**Protein abundance in human breast tumour tissue from primary cancers and their ipsilateral recurrences (1 to 245 of 2943)**

Fresh-frozen tumour tissue was collected from breast cancer patients, both from the primary tumour and from the recurrence that later arose in the same breast after breast-conserving surgery. Proteins were recovered from the protein fraction of a combined DNA/RNA/protein extraction, digested with trypsin and measured by label-free data-independent acquisition mass spectrometry. Surgical tumour pieces contain cancer cells together with surrounding stroma, blood and immune cells, so the protein content reflects this whole mixture.

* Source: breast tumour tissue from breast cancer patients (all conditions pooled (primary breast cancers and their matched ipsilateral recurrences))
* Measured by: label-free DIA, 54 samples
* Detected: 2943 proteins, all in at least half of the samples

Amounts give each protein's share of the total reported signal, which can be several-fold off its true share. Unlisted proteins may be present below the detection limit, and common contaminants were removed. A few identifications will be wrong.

rank	gene	accession	share (%)	seen in
1	ALB	P02768	19	54/54
2	COL6A3	P12111	3.6	54/54
3	HBA1	P69905	2.1	54/54
4	H4C1	P62805	1.6	54/54
5	VIM	P08670	1.6	54/54
6	HBB	P68871	1.5	54/54
7	GAPDH	P04406	1.3	54/54
8	LUM	P51884	1.2	54/54
9	COL6A1	P12109	1.2	54/54
10	IGHG1	P01857	1.2	54/54
11	FLNA	P21333	1.1	54/54
12	KRT19	P08727	0.94	54/54
13	APOA1	P02647	0.88	54/54
14	COL6A2	P12110	0.84	54/54
15	POSTN	Q15063	0.82	54/54
16	KRT8	P05787	0.78	54/54
17	FN1	P02751	0.67	54/54
18	SERPINA1	P01009	0.64	54/54
19	BGN	P21810	0.62	54/54
20	COL1A1	P02452	0.62	54/54
21	PKM	P14618	0.59	54/54
22	TF	P02787	0.59	54/54
23	AHNAK	Q09666	0.59	54/54
24	C3	P01024	0.57	54/54
25	IGKC	P01834	0.55	54/54
26	ATP5F1B	P06576	0.55	54/54
27	ANXA2	P07355	0.53	54/54
28	COL12A1	Q99715	0.53	54/54
29	COL14A1	Q05707	0.52	53/54
30	ENO1	P06733	0.52	54/54
31	ATP5F1A	P25705	0.51	54/54
32	HSPA5	P11021	0.5	54/54
33	FGG	P02679	0.45	54/54
34	OGN	P20774	0.44	54/54
35	ALDOA	P04075	0.43	54/54
36	KRT7	P08729	0.42	54/54
37	ANXA5	P08758	0.4	54/54
38	FASN	P49327	0.39	54/54
39	PDIA3	P30101	0.38	54/54
40	LMNA	P02545	0.38	54/54
41	MYH9	P35579	0.36	54/54
42	PRELP	P51888	0.36	54/54
43	PFN1	P07737	0.36	54/54
44	HSPA8	P11142	0.36	54/54
45	HSP90B1	P14625	0.36	54/54
46	FLNB	O75369	0.34	54/54
47	LDHA	P00338	0.34	54/54
48	PLEC	Q15149	0.33	54/54
49	DCN	P07585	0.33	54/54
50	GSN	P06396	0.32	54/54
51	FGB	P02675	0.29	54/54
52	YWHAZ	P63104	0.27	54/54
53	ANXA6	P08133	0.27	54/54
54	TNC	P24821	0.27	54/54
55	HSPD1	P10809	0.26	54/54
56	PPIA	P62937	0.25	54/54
57	CLTC	Q00610	0.25	54/54
58	GANAB	Q14697	0.24	54/54
59	ANXA1	P04083	0.24	54/54
60	PRDX2	P32119	0.24	54/54
61	MDH2	P40926	0.24	54/54
62	PGK1	P00558	0.23	54/54
63	TMSB10	P63313	0.23	54/54
64	TPI1	P60174	0.22	54/54
65	TLN1	Q9Y490	0.22	54/54
66	ACTBL2	Q562R1	0.22	54/54
67	VCL	P18206	0.22	54/54
68	COL1A2	P08123	0.22	54/54
69	FGA	P02671	0.21	54/54
70	EEF2	P13639	0.21	54/54
71	UBA1	P22314	0.21	54/54
72	P4HB	P07237	0.2	54/54
73	TAGLN2	P37802	0.2	54/54
74	TYMP	P19971	0.2	54/54
75	PPIB	P23284	0.2	54/54
76	SERPINH1	P50454	0.19	54/54
77	LGALS1	P09382	0.19	54/54
78	ACTN4	O43707	0.19	54/54
79	IQGAP1	P46940	0.19	54/54
80	HSP90AA1	P07900	0.18	52/54
81	PRKDC	P78527	0.18	54/54
82	HSPB1	P04792	0.18	54/54
83	KRT18	P05783	0.17	54/54
84	SERPINA3	P01011	0.17	54/54
85	PRDX1	Q06830	0.17	54/54
86	ACTN1	P12814	0.17	54/54
87	VCP	P55072	0.17	54/54
88	IGHA1	P01876	0.17	52/54
89	ASPN	Q9BXN1	0.17	54/54
90	TUBB	P07437	0.17	54/54
91	DYNC1H1	Q14204	0.16	54/54
92	SNX27	Q96L92	0.16	54/54
93	FTL	P02792	0.16	54/54
94	HSP90AB1	P08238	0.16	54/54
95	CTSD	P07339	0.16	54/54
96	PEBP1	P30086	0.16	54/54
97	HADHA	P40939	0.15	54/54
98	CALR	P27797	0.15	54/54
99	HNRNPK	P61978	0.14	54/54
100	TGFBI	Q15582	0.14	54/54
101	HSPG2	P98160	0.14	54/54
102	HNRNPU	Q00839	0.14	54/54
103	RPSA	P08865	0.13	54/54
104	EEF1G	P26641	0.13	54/54
105	PDIA6	Q15084	0.13	54/54
106	TKT	P29401	0.13	54/54
107	HSPA9	P38646	0.13	54/54
108	PRDX6	P30041	0.13	54/54
109	CNDP2	Q96KP4	0.13	54/54
110	XRCC6	P12956	0.13	54/54
111	LAP3	P28838	0.13	54/54
112	EEF1D	P29692	0.12	54/54
113	A2M	P01023	0.12	54/54
114	RPS3	P23396	0.12	54/54
115	TAGLN	Q01995	0.12	54/54
116	CAPN1	P07384	0.11	54/54
117	VCAN	P13611	0.11	54/54
118	HP	P00738	0.11	54/54
119	VTN	P04004	0.11	54/54
120	HNRNPA2B1	P22626	0.11	54/54
121	PHB2	Q99623	0.11	54/54
122	VDAC1	P21796	0.11	54/54
123	IGHG2	P01859	0.11	54/54
124	PDIA4	P13667	0.11	54/54
125	TTR	P02766	0.11	54/54
126	RACK1	P63244	0.11	54/54
127	HPX	P02790	0.11	54/54
128	GSTP1	P09211	0.11	54/54
129	ILF3	Q12906	0.1	54/54
130	RPL7	P18124	0.1	54/54
131	SERPINC1	P01008	0.1	54/54
132	ARPC4	P59998	0.1	54/54
133	ATP4A	P20648	0.1	54/54
134	APOB	P04114	0.1	54/54
135	GC	P02774	0.1	54/54
136	CCT8	P50990	0.1	54/54
137	STAT1	P42224	0.1	54/54
138	LCP1	P13796	0.1	54/54
139	SELENBP1	Q13228	0.097	54/54
140	RPN1	P04843	0.097	54/54
141	GPI	P06744	0.096	54/54
142	APCS	P02743	0.096	54/54
143	ATP6V1A	P38606	0.095	54/54
144	XRCC5	P13010	0.094	54/54
145	RPS18	P62269	0.094	54/54
146	COPA	P53621	0.094	54/54
147	AKR1A1	P14550	0.093	54/54
148	ACADVL	P49748	0.093	54/54
149	MYL6	P60660	0.093	54/54
150	NPEPPS	P55786	0.092	54/54
151	HNRNPC	P07910	0.092	54/54
152	CFL1	P23528	0.092	54/54
153	DPYSL3	Q14195	0.092	54/54
154	CP	P00450	0.091	54/54
155	AHCY	P23526	0.09	54/54
156	GDI2	P50395	0.09	54/54
157	APOA4	P06727	0.09	54/54
158	THBS1	P07996	0.089	54/54
159	SND1	Q7KZF4	0.089	54/54
160	SFPQ	P23246	0.088	54/54
161	PHB1	P35232	0.088	54/54
162	GSTO1	P78417	0.088	54/54
163	ATP5PO	P48047	0.088	54/54
164	CAND1	Q86VP6	0.087	54/54
165	HBD	P02042	0.087	54/54
166	ATIC	P31939	0.087	54/54
167	FRMPD1	Q5SYB0	0.087	54/54
168	SOD2	P04179	0.086	54/54
169	CCT2	P78371	0.085	54/54
170	MDH1	P40925	0.085	54/54
171	FBLN1	P23142	0.083	54/54
172	H1-5	P16401	0.083	53/54
173	SQOR	Q9Y6N5	0.082	54/54
174	SPTAN1	Q13813	0.082	54/54
175	RPL13	P26373	0.081	54/54
176	RPS9	P46781	0.081	54/54
177	TALDO1	P37837	0.08	54/54
178	RPL4	P36578	0.08	54/54
179	CNNM2	Q9H8M5	0.079	54/54
180	LDHB	P07195	0.077	54/54
181	PSME1	Q06323	0.077	54/54
182	CANX	P27824	0.077	54/54
183	A1BG	P04217	0.076	54/54
184	RPS13	P62277	0.075	54/54
185	IDH2	P48735	0.075	54/54
186	LASP1	Q14847	0.075	54/54
187	LGALS3BP	Q08380	0.074	54/54
188	HADHB	P55084	0.074	54/54
189	MSN	P26038	0.073	52/54
190	APRT	P07741	0.073	54/54
191	CCT3	P49368	0.073	54/54
192	ITIH2	P19823	0.073	54/54
193	RAN	P62826	0.072	54/54
194	WDR1	O75083	0.072	54/54
195	PRDX3	P30048	0.072	54/54
196	HK1	P19367	0.071	54/54
197	LGALS3	P17931	0.071	54/54
198	MACROH2A1	O75367	0.071	54/54
199	HSPA6	P17066	0.07	54/54
200	DHX9	Q08211	0.069	54/54
201	HNRNPD	Q14103	0.069	54/54
202	RNPEP	Q9H4A4	0.069	54/54
203	ACTR3	P61158	0.069	54/54
204	TUFM	P49411	0.068	54/54
205	PDCD6IP	Q8WUM4	0.067	54/54
206	RPS16	P62249	0.067	54/54
207	CAP1	Q01518	0.067	54/54
208	HNRNPM	P52272	0.067	54/54
209	CLIC1	O00299	0.067	54/54
210	CS	O75390	0.067	54/54
211	RPL27A	P46776	0.067	54/54
212	ASAH1	Q13510	0.066	54/54
213	APOE	P02649	0.066	54/54
214	CPA3	P15088	0.066	54/54
215	CKAP4	Q07065	0.066	54/54
216	RPLP2	P05387	0.065	54/54
217	GOT2	P00505	0.065	54/54
218	PLIN3	O60664	0.065	54/54
219	MARS1	P56192	0.065	54/54
220	PARK7	Q99497	0.064	54/54
221	PGD	P52209	0.064	54/54
222	RPL22	P35268	0.064	54/54
223	USP5	P45974	0.064	54/54
224	MYOF	Q9NZM1	0.064	54/54
225	TXNDC5	Q8NBS9	0.062	54/54
226	CLU	P10909	0.062	54/54
227	DPYSL2	Q16555	0.062	54/54
228	HSPA2	P54652	0.06	54/54
229	RPS15A	P62244	0.06	54/54
230	ARHGAP1	Q07960	0.06	54/54
231	SPTBN1	Q01082	0.06	52/54
232	TCP1	P17987	0.059	54/54
233	FLNC	Q14315	0.059	53/54
234	CTNNA1	P35221	0.059	54/54
235	PSAP	P07602	0.058	54/54
236	RPL12	P30050	0.058	54/54
237	CAPZB	P47756	0.057	54/54
238	EPRS1	P07814	0.057	54/54
239	GAA	P10253	0.056	54/54
240	MVP	Q14764	0.056	54/54
241	FUBP1	Q96AE4	0.056	54/54
242	COPB1	P53618	0.056	54/54
243	RPS19	P39019	0.056	54/54
244	CYB5R3	P00387	0.055	54/54
245	DARS1	P14868	0.055	54/54

Albumin leads the list far ahead, followed by collagen VI and then blood proteins: haemoglobin, immunoglobulin, apolipoprotein A-I, transferrin, fibrinogen and complement C3 also rank high, as expected for tissue that holds blood. Stromal extracellular matrix is prominent: collagen VI chains, collagen I, lumican, periostin, biglycan, decorin and mimecan. The simple-epithelium keratins 19, 8 and 7 point to carcinoma cells but rank below the blood and stromal proteins, so the tissue is a mixture and not pure tumour cells. Fatty acid synthase, a known feature of many breast tumours, ranks in the upper part of the list. Values are shares of the total protein signal, not absolute amounts. The 54 samples are primary and recurrent tumours from 27 patients, so they are paired repeats from fewer individuals.